# Cytochrome c oxidase subunit 5A, mitochondrial (COX5A), Saccharomyces cerevisiae

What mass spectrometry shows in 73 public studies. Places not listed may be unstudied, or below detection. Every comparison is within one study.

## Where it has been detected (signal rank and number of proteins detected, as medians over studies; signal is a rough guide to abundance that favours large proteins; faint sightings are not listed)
meiotic cells	no. 430 of 2600 (1 study)
colonies	no. 460 of 2500 (1 study)
cultured cells	no. 810 of 3300 (56 studies, middle half 500 to 1200)
yeast bread (Triticum aestivum with Saccharomyces cerevisiae)	no. 550 of 1400 (1 study)

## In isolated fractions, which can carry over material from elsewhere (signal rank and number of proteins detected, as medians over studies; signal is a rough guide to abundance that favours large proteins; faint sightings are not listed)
cultured cells, mitochondria	no. 120 of 2600 (7 studies, 67 to 760)
cultured cells, nucleus	no. 260 of 3300 (1 study)
cultured cells, 3,000 g pellet	no. 410 of 3900 (1 study)
cultured cells, 1,000 g pellet	no. 440 of 3900 (1 study)
cultured cells, insoluble fraction	no. 620 of 2800 (1 study)
cultured cells, 6,000 g pellet	no. 1000 of 4000 (1 study)

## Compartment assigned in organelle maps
mitochondrion	yeast cells

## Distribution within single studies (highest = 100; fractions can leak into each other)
fractions of cultured cells: 3,000 g pellet 100, 1,000 g pellet 83, 6,000 g pellet 29, 12,000 g pellet 1

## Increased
nitrogen limitation (C/N 30) vs carbon limitation — Saccharomyces cerevisiae chemostat cultures at dilution rate 0.2 per hour — 1.3x (n=2)
glycerol-evolved clones vs parental strain, grown in the glycerol evolution medium — diploid wine yeast Saccharomyces cerevisiae cultures grown in the glycerol evolution medium (glycerol, phenylalanine, threonine) — 3.1x (n=3)
spe1 deletion vs wild type, both under 6 h nitrogen starvation — Saccharomyces cerevisiae BY4741 yeast cells — 2x (n=4)
ethanol vs glucose as carbon source, wild type — Saccharomyces cerevisiae cells — 21x (n=4)
oleate vs glucose as carbon source — whole cells of Saccharomyces cerevisiae strain BY4741 — 3.1x (n=4)

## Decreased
ups1Δ vs wild type — Saccharomyces cerevisiae cells grown in synthetic complete glucose medium — 2x (n=4)
37 °C for 60 min vs 25 °C, wild type — Saccharomyces cerevisiae cells — 2.5x (n=3)
37 °C for 60 min vs 25 °C, Hsf1-depleted Msn2/4-deleted cells — Saccharomyces cerevisiae cells — 2.8x (n=3)
2 h recovery vs YPE growth, wild type — Saccharomyces cerevisiae cells — 2.2x (n=3)
PMR1 deletion vs wild type — Saccharomyces cerevisiae cells grown on synthetic minimal glucose medium for 24 h — 2x (n=3)
pho81 deletion vs wild type, both under phosphate starvation — Saccharomyces cerevisiae W303-derived yeast cells — 1.5x (n=3)
atg13 deletion vs wild type, both under nitrogen starvation — Saccharomyces cerevisiae W303-derived yeast cells — 1.7x (n=3)
atg13 pho81 double deletion vs wild type, both under nitrogen starvation — Saccharomyces cerevisiae W303-derived yeast cells — 1.6x (n=3)
8 mM DTT (2 h) vs untreated — whole-cell homogenate of Saccharomyces cerevisiae (strain SSY122) cells grown in SCD medium — 1.9x (n=3)

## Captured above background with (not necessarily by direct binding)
Mic60-PA pull-down vs untagged wild-type control — Protein A affinity purifications from Saccharomyces cerevisiae mitochondria — 7.5x (n=4)
intermembrane space APEX vs no APEX, wild type — streptavidin pull-downs of biotinylated proteins from isolated mitochondria of Saccharomyces cerevisiae — 37x (n=4)
Aim11-HA pull-down vs empty vector — anti-HA immunoprecipitates from isolated mitochondria of Saccharomyces cerevisiae — quantified only in Aim11-HA (n=2)

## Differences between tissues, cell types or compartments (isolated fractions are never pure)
Elo3-isolated ER membranes vs whole cell lysate — Saccharomyces cerevisiae cells expressing Elo3 bait grown in SCD complete medium — 3x higher (n=3)
Rtn1-isolated ER membranes vs whole cell lysate — Saccharomyces cerevisiae cells expressing Rtn1 bait grown in SCD complete medium — 2.2x higher (n=3)